# wdr-46, WD repeat-containing protein 46, Caenorhabditis elegans [Q19873]

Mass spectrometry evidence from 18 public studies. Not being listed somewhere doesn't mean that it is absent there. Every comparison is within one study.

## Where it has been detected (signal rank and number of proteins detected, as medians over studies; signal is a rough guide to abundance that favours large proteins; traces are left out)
• gonad — no. 700 of 2500 (1 study)
• young adult — no. 1200 of 5200 (2 studies, 900 to 1500)
• L4 larva — no. 1900 of 6000 (1 study)
• whole organism — no. 2100 of 4800 (4 studies, 2000 to 2600)
• whole animal — no. 2200 of 5000 (3 studies, 1800 to 2200)
• whole body — no. 3000 of 5200 (6 studies, 1800 to 3600)

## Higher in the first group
• whole adult Caenorhabditis elegans worms fed E. coli HT115 | ncl-1 RNAi vs control RNAi at adult day 2 | 1.6x (n=5)

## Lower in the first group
• whole L1 larvae of Caenorhabditis elegans (wild type N2) | UV-B (60 mJ/cm2, 6 h) vs mock treatment | 1.6x (n=5)
• insoluble protein aggregates from Caenorhabditis elegans | day 6 vs day 0, wild type | 2.6x (n=3)
• whole adult Caenorhabditis elegans worms fed E. coli HT115 | tif-1A RNAi vs control RNAi at adult day 12 | 1.8x (n=5)

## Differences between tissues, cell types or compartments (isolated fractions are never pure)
• Caenorhabditis elegans | gonad vs intestine, tissue pooled from five worms | 7.3x higher (n=4)